Cyclin-dependent kinase 18 (CDK18), Homo sapiens

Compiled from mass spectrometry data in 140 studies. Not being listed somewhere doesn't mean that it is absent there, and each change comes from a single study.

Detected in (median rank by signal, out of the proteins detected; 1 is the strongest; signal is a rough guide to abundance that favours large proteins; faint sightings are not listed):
occipital cortex [rank 970 of 3800 (1 study)]
iPSC-derived retinal pigment epithelium [rank 1500 of 7600 (1 study)]
temporal lobe [rank 1200 of 3800 (1 study)]
parietal cortex [rank 1300 of 3700 (1 study)]
prefrontal cortex [rank 2000 of 8500 (1 study)]
AGS cells [rank 1700 of 5200 (2 studies, 1500 to 1800)]
A-498 cells [rank 2000 of 7400 (1 study)]
white matter [rank 1300 of 3100 (4 studies, 810 to 1700)]
intestinal epithelial cell monolayers [rank 1800 of 5500 (1 study)]
testis [rank 1100 of 2000 (1 study)]
right atrium [rank 1900 of 5200 (2 studies, 1400 to 2300)]
MO3.13 cells [rank 1100 of 1700 (1 study)]
brain [rank 1900 of 5100 (3 studies, 1900 to 4000)]
appendix [rank 1200 of 2000 (1 study)]
right ventricle myocardium [rank 1400 of 2600 (1 study)]
premotor cortex [rank 1800 of 3700 (1 study)]
brainstem [rank 1900 of 4000 (1 study)]
tonsil [rank 1400 of 2200 (1 study)]
NT2-D1 cells [rank 2200 of 4800 (1 study)]
carotid atherosclerotic plaque [rank 2100 of 4400 (1 study)]
left ventricle [rank 2200 of 5000 (3 studies, 1900 to 3000)]
substantia nigra [rank 2300 of 5000 (2 studies, 2000 to 2500)]
heart left ventricle [rank 2600 of 6800 (2 studies, 1500 to 3700)]
enteroids [rank 2600 of 6300 (1 study)]
bronchial epithelial cells [rank 2400 of 5500 (1 study)]
cerebellum [rank 2000 of 3900 (1 study)]
entorhinal cortex [rank 2300 of 4800 (1 study)]
left atrium [rank 2400 of 5300 (1 study)]
myocardium [rank 2600 of 6000 (1 study)]
right atrial appendage [rank 2100 of 3900 (1 study)]
ARPE-19 cells [rank 2700 of 6600 (2 studies, 2600 to 2900)]
bronchial epithelial cells (Homo sapiens with Severe acute respiratory syndrome-related coronavirus) [rank 2500 of 5400 (1 study)]
frontal cortex [rank 2100 of 3700 (1 study)]
middle temporal gyrus [rank 1900 of 3200 (1 study)]
hippocampus [rank 2400 of 5000 (2 studies, 2300 to 2600)]
bronchial epithelial cells (Homo sapiens with Severe acute respiratory syndrome coronavirus 2) [rank 2500 of 5400 (1 study)]
D283 Med cells [rank 3400 of 9600 (1 study)]
sensorimotor cortex [rank 2000 of 3200 (1 study)]
perirhinal cortex [rank 2500 of 4900 (1 study)]
KM12 cells [rank 2300 of 4300 (1 study)]
temporal cortex [rank 2500 of 4800 (2 studies)]
SW1463 cells [rank 3400 of 8600 (1 study)]
AsPC-1 cells [rank 3100 of 6700 (1 study)]
MIA PaCa-2 cells [rank 3500 of 8600 (1 study)]
heart [rank 2600 of 4400 (1 study)]
granulosa cells [rank 2300 of 3400 (1 study)]
cerebral cortex [rank 3000 of 5500 (3 studies, 2500 to 4200)]
retinal pigment epithelium [rank 3600 of 7100 (1 study)]
microglia [rank 3600 of 7200 (1 study)]
OECM-1 cells [rank 3600 of 6700 (1 study)]
CA1 region of hippocampus [rank 3200 of 5300 (1 study)]
prostate cancer cells [rank 4400 of 9600 (1 study)]
interventricular septum [rank 3400 of 5400 (1 study)]
kidney tubulointerstitium [rank 3700 of 6800 (1 study)]
transplanted colon organoids [rank 3700 of 6700 (1 study)]
THP-1 macrophages [rank 3200 of 4800 (1 study)]
embryonic stem cells [rank 3700 of 6200 (2 studies, 3200 to 4300)]
kidney [rank 3800 of 6400 (1 study)]
liver [rank 4000 of 6900 (2 studies, 4000 to 4100)]
jejunal enterocytes [rank 3800 of 6200 (1 study)]
lentoid bodies [rank 4600 of 8700 (1 study)]
hESC-derived organoids [rank 4200 of 7200 (1 study)]
germinal vesicle oocytes [rank 4000 of 6000 (1 study)]
embryoid bodies [rank 5200 of 9500 (1 study)]
jejunal enteroids [rank 4500 of 6700 (1 study)]
induced pluripotent stem cells [rank 5000 of 8000 (6 studies, 3100 to 5500)]
LS180 cells [rank 5900 of 11000 (1 study)]
lung [rank 5400 of 8800 (3 studies, 1400 to 6700)]
colorectal tumor [rank 5800 of 10000 (1 study)]
MCF10A cells [rank 5000 of 7300 (3 studies, 4500 to 5200)]
TT cells [rank 5300 of 8100 (1 study)]
A431 cells [rank 5300 of 7900 (1 study)]
colon organoids [rank 5200 of 7500 (1 study)]
NCI-H660 cells [rank 5800 of 9500 (1 study)]
KCNR cells [rank 5600 of 8700 (1 study)]
MCF7 cells [rank 5400 of 8000 (3 studies, 2000 to 5500)]
Jurkat cells [rank 5300 of 7500 (3 studies, 4100 to 6200)]
iPSC-derived cardiomyocytes [rank 6400 of 11000 (1 study)]
cerebral organoids [rank 5400 of 7800 (1 study)]
MDA-MB-468 cells [rank 5700 of 8800 (2 studies, 4400 to 7000)]
kidney tubular epithelial cells [rank 5900 of 9200 (1 study)]
HCT116 cells [rank 6100 of 9600 (2 studies, 4800 to 7400)]
trophectoderm-like cells [rank 5900 of 8600 (1 study)]
SH-SY5Y cells [rank 6100 of 8700 (1 study)]
HEK293 cells [rank 7100 of 11000 (1 study)]
Huh7 cells [rank 7600 of 11000 (1 study)]

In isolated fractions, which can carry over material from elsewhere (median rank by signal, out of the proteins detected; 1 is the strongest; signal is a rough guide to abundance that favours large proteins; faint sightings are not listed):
angular gyrus, sarkosyl-insoluble fraction [rank 850 of 7500 (1 study)]
frontal cortex, sarkosyl-insoluble fraction [rank 520 of 2100 (1 study)]
spinal cord, synaptoneurosomes [rank 950 of 5500 (1 study)]
brain white matter, myelin [rank 1200 of 4600 (1 study)]

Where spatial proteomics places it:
cytosol, including cytoskeleton [HCC827 cells]
cytosol [HEK293 cells]

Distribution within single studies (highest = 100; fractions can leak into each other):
kidney cancer cell lines 100, upper aerodigestive tract cancer cell lines 39, stomach cancer cell lines 35, ovary cancer cell lines 32, down to soft tissue cancer cell lines 18
HCC1569 cells 100, LCC2 cells 58, HCC1937 cells 51, HCC1187 cells 34, down to SK-BR-3 cells 24
HCC2157 cells 100, HCC1599 cells 91, HCC1937 cells 85, SUM185PE cells 51, down to BT-549 cells 35

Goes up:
wild-type IFN-beta 10x vs mock — human A549 lung epithelial cells carrying an ISG15-promoter Renilla reporter (AIR cells) — 2.3× (n=3)
IFN-beta deltaS13 1x vs mock — human A549 lung epithelial cells carrying an ISG15-promoter Renilla reporter (AIR cells) — 2.2× (n=3)
IFN-beta deltaS13 10x vs mock — human A549 lung epithelial cells carrying an ISG15-promoter Renilla reporter (AIR cells) — 5.6× (n=3)
ancestral SARS-CoV-2 (3 days) vs UV-inactivated ancestral virus — human Calu-3 lung adenocarcinoma cells — 1.4× (n=3)
ancestral SARS-CoV-2 (3 days) vs not infected — human Calu-3 lung adenocarcinoma cells — 1.5× (n=3)
alpha variant SARS-CoV-2 (7 days) vs not infected — human Calu-3 lung adenocarcinoma cells — 1.5× (n=3)
Torin vs DMSO — cultured human cells (FamC set) — 1.3× (n=4)
embryoid body differentiation vs undifferentiated stem cells — embryoid bodies differentiated from human HS980 embryonic stem cells vs human HS980 embryonic stem cells — 1.5× (n=3)
10 mM FAC vs untreated — human Huh7 hepatoma cells — 1.7× (n=4)
10 mM FAC with copper vs untreated — human Huh7 hepatoma cells — 2× (n=4)
induced hepatocytes vs iPSCs, both control — induced hepatocytes differentiated from human iPSCs in culture vs human induced pluripotent stem cells — quantified only in iHep control (n=5)
iPSC 201B7 vs parental dermal fibroblasts — human induced pluripotent stem cells 201B7 vs human dermal fibroblasts HDF1388 in culture — 3× (n=3)
passage 0 vs day 17 of differentiation — human induced pluripotent stem cells differentiated into keratinocytes in culture — 1.6× (n=5)
day 13 of differentiation vs day 0 iPSCs — human Ff-I01 iPSCs differentiated into hepatocyte-like cells in 2D culture — 1.4× (n=3)
lung tumor vs normal tumor-adjacent tissue — lung tissue of non-small cell lung cancer patients — 2.5× (n=25)
palbociclib (7 days) vs DMSO, in serum-containing medium — human MDA-MB-231 breast cancer cells — 2.6× (n=2)
palbociclib (7 days) vs DMSO, serum-free medium for the last 24 h — human MDA-MB-231 breast cancer cells — 2.3× (n=3)
CAF-induced MDSC vs immature dendritic cells — monocyte-derived myeloid cells from healthy human blood donors — quantified only in CAF-induced MDSC (n=3)
day 10 vs day 1 of differentiation, without IGF1 — primary human myotubes differentiated in culture from skeletal muscle myoblasts in serum-free medium — 4.1× (n=4)
day 10 vs day 1 of differentiation, with IGF1 — primary human myotubes differentiated in culture from skeletal muscle myoblasts in serum-free medium — 2.5× (n=4)
DOT1L inhibitor plus EZH2 inhibitor vs DMSO — human OCI-Ly8 diffuse large B cell lymphoma cells — 1.8× (n=4)
hypoxia (1% O2, 24 h) vs normoxia (20% O2, 24 h) — primary proximal tubular epithelial cells cultured from human kidney — 1.4× (n=3)
DOT1L inhibitor plus EZH2 inhibitor vs DMSO — human SU-DHL-6 diffuse large B cell lymphoma cells — 1.7× (n=4)

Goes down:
actinomycin D + nutlin-3a vs untreated — human A549 lung carcinoma cells (lysate) — 2.4× (n=3)
development group (neonates and infants) vs children and adults — brain microvessels isolated from post-mortem human cortex — 4× (n=10)
cortical organoids (BrainPhys medium) vs undifferentiated iPSCs — 10-week cortical organoids differentiated from human induced pluripotent stem cells vs human induced pluripotent stem cells (UCLiOO017-A-1 line) — 2.2× (n=3)
chronic heat stress 39 °C for 1 day vs 37 °C, wild type — human HEK293T cells — 3.5× (n=3)
chronic heat stress 39 °C for 1 day vs 37 °C, Hsp90α knockout — human HEK293T cells — 1.8× (n=3)
miR-34a vs negative control siRNA — human HEK293T cells — 1.3× (n=5)
Ngn2-induced neurons (18 days) vs hiPSCs — human hiPSC-derived Ngn2-induced neurons vs human hiPSCs — 5× (n=2)
day 4 vs day 0 of neuronal differentiation — H9 human embryonic stem cells differentiating into induced neurons by NGN2 induction — 1.7× (n=2)
day 6 vs day 0 of neuronal differentiation — H9 human embryonic stem cells differentiating into induced neurons by NGN2 induction — 3.5× (n=2)
day 8 vs day 0 of neuronal differentiation — H9 human embryonic stem cells differentiating into induced neurons by NGN2 induction — 5.6× (n=2)
day 10 vs day 0 of neuronal differentiation — H9 human embryonic stem cells differentiating into induced neurons by NGN2 induction — 7× (n=2)
day 12 vs day 0 of neuronal differentiation — H9 human embryonic stem cells differentiating into induced neurons by NGN2 induction — 6.8× (n=2)
day 7 of neuronal induction vs undifferentiated iPSCs — human iPSC-derived cells carrying doxycycline-inducible NGN2, cultured feeder-free — quantified only in iPSC (n=3)
day 14 of neuronal induction vs undifferentiated iPSCs — human iPSC-derived cells carrying doxycycline-inducible NGN2, cultured feeder-free — quantified only in iPSC (n=3)
iPSC-derived endothelial cells (day 21) vs undifferentiated iPSCs — human iPSC-derived endothelial cells vs human induced pluripotent stem cells — quantified only in iPSC (n=3)
day 17 of differentiation vs day 0 — human induced pluripotent stem cells differentiated into keratinocytes in culture — 2.6× (n=5)
day 3 of neuronal differentiation vs undifferentiated iPSCs — human KOLF2.1J iPSCs differentiated into neurons in culture — 2.5× (n=5)
day 7 of neuronal differentiation vs undifferentiated iPSCs — human KOLF2.1J iPSCs differentiated into neurons in culture — quantified only in day 0 (n=5)
day 14 of neuronal differentiation vs undifferentiated iPSCs — human KOLF2.1J iPSCs differentiated into neurons in culture — 4.4× (n=5)
day 21 of neuronal differentiation vs undifferentiated iPSCs — human KOLF2.1J iPSCs differentiated into neurons in culture — 6.7× (n=5)
day 28 of neuronal differentiation vs undifferentiated iPSCs — human KOLF2.1J iPSCs differentiated into neurons in culture — 2.9× (n=5)
day 4 of differentiation vs day 0 iPSCs — human Ff-I01 iPSCs differentiated into hepatocyte-like cells in 2D culture — 1.5× (n=2)
day 7 of differentiation vs day 0 iPSCs — human Ff-I01 iPSCs differentiated into hepatocyte-like cells in 2D culture — 1.7× (n=3)
day 9 of differentiation vs day 0 iPSCs — human Ff-I01 iPSCs differentiated into hepatocyte-like cells in 2D culture — 1.5× (n=3)
day 17 of differentiation vs day 0 iPSCs — human Ff-I01 iPSCs differentiated into hepatocyte-like cells in 2D culture — 1.5× (n=2)
day 21 of differentiation vs day 0 iPSCs — human Ff-I01 iPSCs differentiated into hepatocyte-like cells in 2D culture — 1.6× (n=3)
LNCaP prostate cancer cells vs benign RWPE-1 cells, both in MEM — human LNCaP prostate cancer cells vs human RWPE-1 benign prostate epithelial cells — 2.1× (n=3)
long-term estrogen-deprived (LTED) vs parental, both serum-starved and unstimulated — human MCF7 breast cancer cells — 2.6× (n=3)
long-term estrogen-deprived (LTED) cells in their own estrogen-free medium vs parental cells in normal medium — human MCF7 breast cancer cells — 1.7× (n=3)
IGF1 supplementation vs none, day 9 of differentiation — primary human myotubes differentiated in culture from skeletal muscle myoblasts in serum-free medium — 1.6× (n=4)
IFN-γ (48 h) vs no IFN-γ, both with negative control siRNA — human NCI-H1944 lung adenocarcinoma cells — 1.7× (n=3)
2% DMSO vs N2B27 medium without DMSO — human naive pluripotent stem cells differentiated in 2D culture toward trophectoderm — 2.5×
TBXT-inhibiting DARPin D4 vs control DARPin E3_5, both with non-targeting sgRNA — human UM-Chor1 chordoma cells expressing Cas9 — 2.3× (n=3)
TBXT-inhibiting DARPin D4 vs control DARPin E3_5, both with IGFBP3 knockout — human UM-Chor1 chordoma cells expressing Cas9 — 2.4× (n=3)
MS chronic inactive lesion vs control white matter — laser-microdissected formalin-fixed post-mortem human brain tissue — quantified only in control white matter (n=3)

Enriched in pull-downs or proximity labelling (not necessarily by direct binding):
CDK18-FLAG pull-down vs FLAG-only control — anti-FLAG pull-downs from human cancer cells expressing FLAG-tagged proteins — 3600× (n=3)
GFP-NRBP1 pull-down vs wild-type cells (no GFP), both treated with 0.5 M sorbitol for 30 min — anti-GFP pull-downs from human HEK293 cells — quantified only in GFP-NRBP1 sorbitol (n=5, technical repeats)
XO44 probe pull-down vs no-probe control — XO44 probe pull-downs from human HEK293T cells — quantified only in Probe only (n=2)
1 µM XO44 probe vs no probe (DMSO only) — XO44 probe pull-downs from human MV4-11 cells — quantified only in Probe only (n=2)
YFP-PML pull-down vs wild-type control pull-down, both untreated — anti-GFP nanobody pull-downs from nuclear extracts of human U2OS cells — quantified only in YFP-PML untreated (n=4)
YFP-PML pull-down vs wild-type control pull-down, both treated with 1 uM arsenic for 2 h — anti-GFP nanobody pull-downs from nuclear extracts of human U2OS cells — quantified only in YFP-PML arsenic (n=4)

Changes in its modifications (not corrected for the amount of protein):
S132 phosphorylation (Q07002): activation for 6 h vs unstimulated — human Jurkat T cells — 2.1× lower (n=3)
S132 phosphorylation (Q07002): long-term estrogen-deprived (LTED) vs parental, both serum-starved and unstimulated — human MCF7 breast cancer cells — 2.4× lower (n=3)
S132 phosphorylation (Q07002): DYRK1B-SFB overexpression (doxycycline, 36 h) vs DYRK1B control line — human RPE1 epithelial cells — 4.6× higher (n=2)
S132 phosphorylation (Q07002): DYRK1A(WT)-SFB overexpression vs parental — human RPE-1 retinal pigment epithelial cells — 2.1× higher (n=4)
S132 phosphorylation (Q07002): kinase-dead DYRK1A(K188R)-SFB vs wild-type DYRK1A-SFB overexpression — human RPE-1 retinal pigment epithelial cells — 2.2× lower (n=4)
S132 phosphorylation (Q07002): 4 days vs 0 min of differentiation — human pluripotent stem cells differentiating into cerebral organoids — 1.8× higher (n=4)
S132 phosphorylation (Q07002): 8 days vs 0 min of differentiation — human pluripotent stem cells differentiating into cerebral organoids — 1.9× higher (n=4)
S132 phosphorylation (Q07002): LB-100 (4 µM, 12 h) vs untreated — human SW-480 colorectal adenocarcinoma cells — 2.1× higher (n=4)
S132 phosphorylation (Q07002): MRTX1257 (72 h) vs DMSO — human SW837 colorectal cancer cells — 1.4× higher (n=4)
S134 phosphorylation (Q07002): okadaic acid vs untreated — human retinal pigment epithelial cells — 1.5× lower (n=3)
S134 phosphorylation (Q07002): MRTX1257 (72 h) vs DMSO — human SW837 colorectal cancer cells — 2× higher (n=4)
S14 phosphorylation (Q07002): 4 days vs 0 min of differentiation — human pluripotent stem cells differentiating into cerebral organoids — 1.6× higher (n=4)
S16 phosphorylation (Q07002): PIM3 overexpression vs control — human liver cancer cells — 2.3× higher (n=3)
S16 phosphorylation (Q07002): MRTX1257 (72 h) vs DMSO — human SW837 colorectal cancer cells — 6.9× higher (n=4)
S74 phosphorylation (Q07002): DYRK1B-SFB overexpression (doxycycline, 36 h) vs DYRK1B control line — human RPE1 epithelial cells — 2.5× higher (n=2)
S74 phosphorylation (Q07002): DYRK1A(WT)-SFB overexpression vs parental — human RPE-1 retinal pigment epithelial cells — 2.6× higher (n=4)
S74 phosphorylation (Q07002): kinase-dead DYRK1A(K188R)-SFB vs wild-type DYRK1A-SFB overexpression — human RPE-1 retinal pigment epithelial cells — 2.2× lower (n=4)
S89 phosphorylation (Q07002): 10% serum (10 min) vs untreated — human HaCaT cells — 1.7× higher (n=4)
S89 phosphorylation (Q07002): erdafitinib-resistant vs parental — human JMSU1 bladder cancer cells — 4.8× lower (n=3)
S89 phosphorylation (Q07002): PPP1R9B knockout vs parental cells — human MDA-MB-231 breast cancer cells — 4.4× higher (n=3)
S89 phosphorylation (Q07002): DYRK1B-SFB overexpression (doxycycline, 36 h) vs DYRK1B control line — human RPE1 epithelial cells — 1.8× higher (n=2)
S89 phosphorylation (Q07002): DYRK1A(WT)-SFB overexpression vs parental — human RPE-1 retinal pigment epithelial cells — 2.3× higher (n=4)
S89 phosphorylation (Q07002): kinase-dead DYRK1A(K188R)-SFB vs wild-type DYRK1A-SFB overexpression — human RPE-1 retinal pigment epithelial cells — 2.1× lower (n=4)
S89 phosphorylation (Q07002): 4 days vs 0 min of differentiation — human pluripotent stem cells differentiating into cerebral organoids — 1.8× higher (n=4)
S89 phosphorylation (Q07002): 8 days vs 0 min of differentiation — human pluripotent stem cells differentiating into cerebral organoids — 1.7× higher (n=4)
S98 phosphorylation (Q07002): LB-100 (4 µM, 12 h) vs untreated — human SW-480 colorectal adenocarcinoma cells — 2.4× higher (n=4)